**Caenorhabditis elegans CELE_F56F11.4 AAA+ ATPase domain-containing protein [Q8MXF1]**

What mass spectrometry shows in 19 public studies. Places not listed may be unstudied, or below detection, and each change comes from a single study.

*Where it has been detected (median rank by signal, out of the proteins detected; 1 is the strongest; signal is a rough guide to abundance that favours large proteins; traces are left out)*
  embryo; rank 250 of 1900 (1 study)
  whole body; rank 860 of 4900 (4 studies, 630 to 1000)
  gonad; rank 1200 of 2500 (1 study)
  whole animal; rank 1800 of 4700 (4 studies, 1300 to 2900)
  whole organism; rank 1800 of 4100 (6 studies, 350 to 2400)
  young adult; rank 3100 of 5200 (2 studies, 2900 to 3400)

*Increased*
  cisplatin (300 ug/ml, 6 h) vs untreated, in 1-day-old adult Caenorhabditis elegans wild-type worms: 1.4-fold (n=4)

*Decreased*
  added Sip1 vs no added chaperone, in insoluble fraction of lysate from non-synchronized hsp-17 deletion Caenorhabditis elegans heated at 37 °C: 2.4-fold (n=4)

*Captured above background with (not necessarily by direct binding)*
  Hsp16.2 pull-down vs pre-immune serum control, at 20 °C, in antiserum co-immunoprecipitations from lysate of mixed-stage Caenorhabditis elegans worms: 2.4-fold (n=3)

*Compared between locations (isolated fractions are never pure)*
  gonad vs intestine, tissue pooled from five worms, in Caenorhabditis elegans: 13-fold higher (n=4)